Title: Salmo salar LOC100136478 Alpha-amylase [A0SEG1]

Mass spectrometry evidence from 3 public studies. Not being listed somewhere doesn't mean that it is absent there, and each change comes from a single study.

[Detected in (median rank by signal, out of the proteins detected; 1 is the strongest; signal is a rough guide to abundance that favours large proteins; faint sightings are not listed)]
- blood plasma; no. 120 of 370 (1 study)
- blood serum; no. 170 of 440 (1 study)
- pituitary gland; no. 2500 of 9400 (1 study)
- telencephalon; no. 6100 of 9700 (1 study)
- cerebellum; no. 6500 of 9300 (1 study)